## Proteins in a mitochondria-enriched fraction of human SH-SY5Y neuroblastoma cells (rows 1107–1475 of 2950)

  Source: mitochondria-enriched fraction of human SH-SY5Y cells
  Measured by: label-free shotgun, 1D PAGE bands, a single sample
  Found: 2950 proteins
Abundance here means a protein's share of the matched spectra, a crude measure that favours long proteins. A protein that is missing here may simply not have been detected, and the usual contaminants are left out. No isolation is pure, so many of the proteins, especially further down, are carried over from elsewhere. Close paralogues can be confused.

rank	gene	amount (%)	known_location
1107	KIF1A	0.021	cytoplasm and cytoskeleton
1108	TMEM70	0.021	mitochondrion
1109	PSEN1	0.021	endoplasmic reticulum and Golgi
1110	GOLGA2	0.021	Golgi and endoplasmic reticulum
1111	STX8	0.021	membrane
1112	NES	0.021	
1113	DLG2	0.021	cell membrane and postsynaptic density
1114	NDUFB11	0.021	mitochondrion
1115	SIPA1L1	0.021	cytoplasm and cytoskeleton
1116	PCSK1N	0.021	secreted and Golgi
1117	SEC24C	0.021	cytoplasmic vesicle and copii-coated vesicle membrane
1118	RPL15	0.021	cytoplasm
1119	BASP1	0.021	cell membrane and cell projection
1120	OVCA2	0.021	
1121	RPL27A	0.021	cytoplasm
1122	TNKS1BP1	0.021	nucleus and cytoplasm
1123	CALD1	0.021	cytoplasm and cytoskeleton
1124	CRIP2	0.021	
1125	EIF4G2	0.021	
1126	BLMH	0.021	cytoplasm and cytoplasmic granule
1127	FAM162A	0.021	mitochondrion
1128	DPP3	0.021	cytoplasm and cytosol
1129	SRPRA	0.021	endoplasmic reticulum
1130	YRDC	0.021	cytoplasm and mitochondrion
1131	XPO1	0.021	cytoplasm and nucleus
1132	IRGQ	0.021	lysosome and cytoplasmic vesicle
1133	ASNS	0.021	
1134	PARS2	0.021	mitochondrion
1135	IMPDH2	0.021	cytoplasm and nucleus
1136	TBCD	0.021	cell junction and tight junction
1137	NCLN	0.021	endoplasmic reticulum
1138	SPG7	0.021	mitochondrion
1139	GLRX5	0.021	mitochondrion
1140	AIDA	0.021	
1141	CPVL	0.021	
1142	ESYT2	0.021	cell membrane and endoplasmic reticulum
1143	COX11	0.021	mitochondrion
1144	KPNA2	0.021	cytoplasm and nucleus
1145	DNM1L	0.021	cytoplasm and cytosol
1146	THEM4	0.021	cell membrane and cell projection
1147	COQ8A	0.021	mitochondrion
1148	SRPRB	0.021	endoplasmic reticulum
1149	ARG2	0.021	mitochondrion
1150	SYN1	0.021	synapse and Golgi
1151	NSFL1C	0.021	nucleus and Golgi
1152	GTPBP6	0.021	
1153	RPL27	0.021	cytoplasm and cytosol
1154	NUDT5	0.021	nucleus
1155	MYADM	0.021	membrane
1156	TECR	0.021	endoplasmic reticulum
1157	NDUFAF2	0.021	mitochondrion
1158	RPIA	0.021	
1159	NUP210	0.02	nucleus and nuclear pore complex
1160	PSAT1	0.02	
1161	PCMT1	0.02	cytoplasm and cytosol
1162	CAPNS1	0.02	cytoplasm and cell membrane
1163	MRPL14	0.02	mitochondrion
1164	PUS1	0.02	mitochondrion and nucleus
1165	COPE	0.02	cytoplasm and Golgi
1166	G6PD	0.02	cytoplasm and cytosol
1167	PDSS1	0.02	mitochondrion
1168	ATP6V0D1	0.02	membrane and lysosome
1169	PCBP1	0.02	nucleus and cytoplasm
1170	TMED9	0.02	endoplasmic reticulum and Golgi
1171	CLIC1	0.02	nucleus and cytoplasm
1172	UNC5B	0.02	cell membrane and membrane raft
1173	ATP5MF	0.02	mitochondrion
1174	CPD	0.02	cell membrane
1175	PSMB2	0.02	cytoplasm and nucleus
1176	GFPT1	0.02	
1177	UNC45A	0.02	cytoplasm and perinuclear region
1178	ILVBL	0.02	endoplasmic reticulum
1179	STRAP	0.02	cytoplasm and nucleus
1180	DPM1	0.02	endoplasmic reticulum
1181	WASHC2C	0.02	early endosome membrane and cell membrane
1182	GOT1	0.02	cytoplasm
1183	MICAL3	0.02	cytoplasm and cell cortex
1184	CUX1	0.02	nucleus
1185	CAPZB	0.02	cytoplasm and cytoskeleton
1186	NAA15	0.02	cytoplasm and nucleus
1187	LRP1	0.02	cell membrane and membrane
1188	GAPVD1	0.02	membrane and endosome
1189	D2HGDH	0.02	mitochondrion
1190	ITPR1	0.02	endoplasmic reticulum and cytoplasmic vesicle
1191	NAALAD2	0.02	cell membrane
1192	NME3	0.02	mitochondrion and cytoplasm
1193	SCRN1	0.02	cytoplasm
1194	NUDT6	0.02	cytoplasm and nucleus
1195	TPM3	0.02	cytoplasm and cytoskeleton
1196	ADD3	0.02	cytoplasm and cytoskeleton
1197	ZW10	0.02	cytoplasm and endoplasmic reticulum
1198	ESD	0.02	cytoplasm and cytoplasmic vesicle
1199	TPT1	0.02	cytoplasm
1200	FLVCR1	0.02	cell membrane and mitochondrion
1201	H2AC25	0.02	nucleus and chromosome
1202	RPL14	0.02	cytoplasm
1203	IMMT	0.02	mitochondrion
1204	SGPL1	0.02	endoplasmic reticulum
1205	HAGH	0.02	mitochondrion and cytoplasm
1206	FARS2	0.02	mitochondrion
1207	HTT	0.02	cytoplasm and nucleus
1208	TARS1	0.02	cytoplasm
1209	DCAKD	0.02	
1210	MAIP1	0.02	mitochondrion
1211	ABCD3	0.02	peroxisome
1212	TMEM11	0.02	mitochondrion
1213	OSGEPL1	0.02	mitochondrion
1214	COX6C	0.02	mitochondrion
1215	CDC42BPA	0.02	cytoplasm and cell projection
1216	H4C1	0.02	nucleus and chromosome
1217	RPS15	0.02	cytoplasm
1218	SGSH	0.02	lysosome
1219	NGRN	0.02	nucleus and secreted
1220	TWF2	0.02	cytoplasm and cytoskeleton
1221	OXNAD1	0.02	
1222	ATP5MK	0.02	mitochondrion
1223	GRPEL2	0.02	mitochondrion
1224	IMPA1	0.02	cytoplasm
1225	CD59	0.02	cell membrane and secreted
1226	PTPN23	0.02	nucleus and cytoplasm
1227	DNLZ	0.02	mitochondrion
1228	PSMD4	0.019	
1229	FXR1	0.019	cytoplasm and cytoplasmic ribonucleoprotein granule
1230	FKBP9	0.019	endoplasmic reticulum
1231	NDUFB6	0.019	mitochondrion
1232	EIF3I	0.019	cytoplasm
1233	ACTR2	0.019	cytoplasm and cytoskeleton
1234	CLASP2	0.019	cytoplasm and cytoskeleton
1235	MTCH1	0.019	mitochondrion
1236	LYPLA1	0.019	cytoplasm and cell membrane
1237	THY1	0.019	cell membrane
1238	TXNDC12	0.019	endoplasmic reticulum
1239	COPG2	0.019	cytoplasm and cytosol
1240	NDUFA2	0.019	mitochondrion
1241	TOMM40L	0.019	mitochondrion
1242	UQCC1	0.019	mitochondrion and cytoplasmic vesicle
1243	PLOD1	0.019	rough endoplasmic reticulum membrane
1244	PRRC2C	0.019	cytoplasm and stress granule
1245	MARK3	0.019	cell membrane and cell projection
1246	OTUB1	0.019	cytoplasm
1247	SLC2A1	0.019	cell membrane and melanosome
1248	CORO1C	0.019	cell membrane and cell projection
1249	IDH1	0.019	cytoplasm and cytosol
1250	RRM2	0.019	cytoplasm and nucleus
1251	CLASP1	0.019	cytoplasm and cytoskeleton
1252	ARPC1B	0.019	cytoplasm and cytoskeleton
1253	PI4K2A	0.019	Golgi and membrane raft
1254	BCAP31	0.019	endoplasmic reticulum
1255	NIT1	0.019	mitochondrion and cytoplasm
1256	SPCS2	0.019	endoplasmic reticulum
1257	RPL30	0.019	cytoplasm
1258	PSMD6	0.019	
1259	RPL31	0.019	cytoplasm
1260	RPL13A	0.019	cytoplasm
1261	RTRAF	0.019	nucleus and cytoplasm
1262	SLC1A4	0.019	membrane and melanosome
1263	RTN4IP1	0.019	mitochondrion
1264	FMNL2	0.019	cytoplasm
1265	GCSH	0.019	mitochondrion
1266	RPS14	0.019	cytoplasm and nucleus
1267	CNOT1	0.019	cytoplasm and p-body
1268	IGSF8	0.019	cell membrane
1269	RAN	0.019	nucleus and cytoplasm
1270	EIF3E	0.019	cytoplasm and nucleus
1271	RAB32	0.019	mitochondrion and cytoplasmic vesicle
1272	TIMM21	0.019	mitochondrion
1273	SYT4	0.019	cytoplasmic vesicle and secretory vesicle
1274	ARHGEF12	0.019	cytoplasm and membrane
1275	TAMM41	0.019	mitochondrion
1276	DHRS4	0.019	peroxisome and nucleus
1277	VDAC3	0.019	mitochondrion and membrane
1278	CAPN2	0.019	cytoplasm and cell membrane
1279	GDI1	0.019	cytoplasm and Golgi
1280	GLA	0.019	lysosome
1281	PGRMC1	0.019	microsome membrane and smooth endoplasmic reticulum membrane
1282	TSN	0.019	cytoplasm and nucleus
1283	RHBDD2	0.019	Golgi
1284	PKP1	0.019	cell junction and desmosome
1285	PFKM	0.019	cytoplasm
1286	RNPEP	0.019	secreted
1287	RBP1	0.019	cytoplasm and lipid droplet
1288	SETD9	0.019	
1289	RAB5A	0.019	cell membrane and early endosome membrane
1290	QTRT2	0.019	cytoplasm and mitochondrion
1291	TXNRD2	0.019	mitochondrion
1292	NHERF2	0.019	endomembrane system and nucleus
1293	NRDC	0.019	mitochondrion and cell projection
1294	XRCC6	0.019	nucleus and chromosome
1295	PIGS	0.019	endoplasmic reticulum
1296	NDUFA12	0.019	mitochondrion
1297	ISYNA1	0.019	cytoplasm
1298	PLCG1	0.019	cell projection and lamellipodium
1299	RPL38	0.019	cytoplasm
1300	FAM3C	0.019	secreted and cytoplasmic vesicle
1301	SMC4	0.019	nucleus and cytoplasm
1302	MT-ND1	0.019	mitochondrion
1303	TMEM126B	0.019	mitochondrion
1304	MRPS15	0.019	mitochondrion
1305	TPP1	0.019	lysosome and melanosome
1306	ZYX	0.019	cytoplasm and cytoskeleton
1307	RAB22A	0.019	endosome membrane and cell membrane
1308	BPNT1	0.019	
1309	IPO4	0.019	cytoplasm and nucleus
1310	HSD17B12	0.019	endoplasmic reticulum
1311	CNTNAP1	0.017	membrane and cell junction
1312	ILF3	0.017	nucleus and nucleolus
1313	PSMB3	0.017	cytoplasm and nucleus
1314	PPP2CA	0.017	cytoplasm and nucleus
1315	SLC6A2	0.017	cell membrane and cell projection
1316	EXOC4	0.017	midbody and midbody ring
1317	ACP6	0.017	mitochondrion
1318	RPL23	0.017	cytoplasm
1319	HPRT1	0.017	cytoplasm
1320	ATP1B3	0.017	apical cell membrane and basolateral cell membrane
1321	ARHGEF2	0.017	cytoplasm and cytoskeleton
1322	GLOD4	0.017	mitochondrion
1323	EHD1	0.017	recycling endosome membrane and early endosome membrane
1324	HERC2	0.017	cytoplasm and cytoskeleton
1325	IGF2BP3	0.017	nucleus and cytoplasm
1326	PPTC7	0.017	mitochondrion
1327	FARSB	0.017	cytoplasm
1328	MTG2	0.017	mitochondrion
1329	MYO1D	0.017	cytoplasm and perikaryon
1330	LIMCH1	0.017	cytoplasm and cytoskeleton
1331	TMEM65	0.017	cell membrane and mitochondrion
1332	HSPA4L	0.017	cytoplasm and nucleus
1333	CRK	0.017	cytoplasm and cell membrane
1334	PSMA5	0.017	cytoplasm and nucleus
1335	AP3D1	0.017	cytoplasm and Golgi
1336	HNRNPA3	0.017	nucleus
1337	TYMS	0.017	nucleus and cytoplasm
1338	MALSU1	0.017	mitochondrion
1339	TMX1	0.017	endoplasmic reticulum and mitochondrion
1340	RAB39A	0.017	cell membrane and cytoplasmic vesicle
1341	NUDT16L1	0.017	nucleus
1342	SFPQ	0.017	nucleus and cytoplasm
1343	INA	0.017	
1344	S100A9	0.017	secreted and cytoplasm
1345	MAOB	0.017	mitochondrion
1346	CDK5RAP1	0.017	mitochondrion
1347	ADPRS	0.017	nucleus and cytoplasm
1348	VAMP7	0.017	cytoplasmic vesicle and secretory vesicle membrane
1349	PARD3	0.017	cytoplasm and endomembrane system
1350	HS2ST1	0.017	Golgi
1351	CNDP2	0.017	cytoplasm
1352	EIF3F	0.017	cytoplasm
1353	MCUR1	0.017	mitochondrion
1354	ATL3	0.017	endoplasmic reticulum
1355	MTERF1	0.017	mitochondrion
1356	PDK2	0.017	mitochondrion
1357	VPS13C	0.017	mitochondrion and lipid droplet
1358	TOMM20	0.017	mitochondrion
1359	UQCRH	0.017	mitochondrion
1360	COPZ1	0.017	cytoplasm and Golgi
1361	COQ6	0.017	mitochondrion and Golgi
1362	LRRC47	0.017	
1363	COX6B1	0.017	mitochondrion
1364	DDX6	0.017	cytoplasm and p-body
1365	DDC	0.017	
1366	SCG2	0.017	secreted
1367	APRT	0.017	cytoplasm
1368	ATXN10	0.017	cytoplasm and perinuclear region
1369	IDI1	0.017	peroxisome
1370	LMAN1	0.017	endoplasmic reticulum and Golgi
1371	NDUFAF5	0.017	mitochondrion
1372	JAK1	0.017	endomembrane system
1373	RTN1	0.017	endoplasmic reticulum and Golgi
1374	RNH1	0.017	cytoplasm and nucleus
1375	DMAC2L	0.017	mitochondrion
1376	LSS	0.017	endoplasmic reticulum
1377	IPO9	0.017	cytoplasm and nucleus
1378	P3H3	0.017	endoplasmic reticulum
1379	SFXN2	0.017	mitochondrion
1380	RAP1GDS1	0.017	cytoplasm and cytosol
1381	DOCK9	0.017	endomembrane system
1382	RAB3GAP2	0.017	cytoplasm and endoplasmic reticulum
1383	GNS	0.017	lysosome
1384	P3H1	0.017	endoplasmic reticulum and secreted
1385	TENM4	0.017	cell membrane and cell projection
1386	CCDC47	0.017	endoplasmic reticulum and rough endoplasmic reticulum membrane
1387	ARSA	0.017	endoplasmic reticulum and lysosome
1388	PKN2	0.017	cytoplasm and nucleus
1389	SCFD1	0.017	cytoplasm and endoplasmic reticulum
1390	PRAF2	0.017	endosome membrane
1391	NDUFA11	0.017	mitochondrion
1392	TUBG1	0.017	cytoplasm and cytoskeleton
1393	TPD52	0.017	
1394	FUCA2	0.016	secreted
1395	LSAMP	0.016	cell membrane
1396	NECTIN1	0.016	cell membrane and cell junction
1397	HSD17B11	0.016	endoplasmic reticulum and lipid droplet
1398	SLC25A44	0.016	mitochondrion
1399	GATC	0.016	mitochondrion
1400	EIF2S2	0.016	cytoplasm and cytosol
1401	FXR2	0.016	cytoplasm and cytoplasmic ribonucleoprotein granule
1402	ATP5ME	0.016	mitochondrion
1403	NDUFB4	0.016	mitochondrion
1404	PITPNB	0.016	Golgi and endoplasmic reticulum
1405	DNAJC10	0.016	endoplasmic reticulum
1406	ATP6V1H	0.016	cytoplasmic vesicle and clathrin-coated vesicle membrane
1407	KLC2	0.016	cytoplasm and cytoskeleton
1408	TXN2	0.016	mitochondrion
1409	RAB3GAP1	0.016	cytoplasm and endoplasmic reticulum
1410	NME6	0.016	
1411	DERA	0.016	cytoplasm and cytoplasmic granule
1412	MRPL55	0.016	mitochondrion
1413	GBF1	0.016	Golgi and endoplasmic reticulum
1414	LPGAT1	0.016	endoplasmic reticulum
1415	NTPCR	0.016	
1416	CORO1B	0.016	cytoplasm and cytoskeleton
1417	VPS45	0.016	Golgi and endosome membrane
1418	VAMP2	0.016	cytoplasmic vesicle and secretory vesicle
1419	SLC7A5	0.016	apical cell membrane and cell membrane
1420	ADSS2	0.016	cytoplasm and mitochondrion
1421	FAHD2A	0.016	mitochondrion
1422	PSMD14	0.016	
1423	CSNK2A1	0.016	nucleus
1424	DNAJA1	0.016	membrane and cytoplasm
1425	GHITM	0.016	mitochondrion
1426	DARS1	0.016	cytoplasm and cytosol
1427	SNTB2	0.016	membrane and cytoplasmic vesicle
1428	SBF1	0.016	cytoplasm and perinuclear region
1429	SSR4	0.016	endoplasmic reticulum
1430	KCNH2	0.016	cell membrane
1431	FAM171A2	0.016	membrane
1432	SLC35A4	0.016	mitochondrion
1433	AUH	0.016	mitochondrion
1434	GET3	0.016	cytoplasm and endoplasmic reticulum
1435	DGUOK	0.016	mitochondrion
1436	H2BC12/H2BC11/H2BC17/…	0.016	nucleus and chromosome
1437	RHEB	0.016	endomembrane system and lysosome
1438	RPS26	0.016	cytoplasm and cytosol
1439	SEC61A1	0.016	endoplasmic reticulum
1440	COPS4	0.016	cytoplasm and nucleus
1441	SNAP23	0.016	cell membrane and synapse
1442	STX4	0.016	cell membrane and cell projection
1443	MESD	0.016	endoplasmic reticulum
1444	RPS19	0.016	cytoplasm and nucleus
1445	CUL3	0.016	nucleus and Golgi
1446	PSMA2	0.016	cytoplasm and nucleus
1447	CD47	0.016	cell membrane
1448	CCNY	0.016	cell membrane and nucleus
1449	ACTC1	0.016	cytoplasm and cytoskeleton
1450	RPL36	0.016	cytoplasm and cytosol
1451	PLXNA2	0.016	cell membrane
1452	PCOLCE	0.016	secreted
1453	CRTAP	0.016	secreted and extracellular space
1454	RPS6	0.016	cytoplasm and nucleus
1455	ALK	0.016	cell membrane
1456	EHBP1L1	0.016	endosome
1457	CNTN1	0.016	cell membrane
1458	CDV3	0.016	cytoplasm
1459	FKBP10	0.016	endoplasmic reticulum
1460	POLG2	0.016	mitochondrion
1461	MRM1	0.016	mitochondrion
1462	PTGFRN	0.016	endoplasmic reticulum and Golgi
1463	TEFM	0.016	mitochondrion
1464	EIF2A	0.016	
1465	TRUB2	0.016	mitochondrion
1466	ITPA	0.016	cytoplasm
1467	NENF	0.016	secreted and extracellular space
1468	ATP6V1E1	0.016	apical cell membrane and cytoplasmic vesicle
1469	GRIPAP1	0.016	early endosome membrane and recycling endosome membrane
1470	NBAS	0.016	cytoplasm and endoplasmic reticulum
1471	SKIC2	0.016	nucleus and cytoplasm
1472	PMVK	0.016	cytoplasm and cytosol
1473	DOCK10	0.016	nucleus and cytoplasm
1474	TOP3A	0.016	mitochondrion
1475	UQCC2	0.016	mitochondrion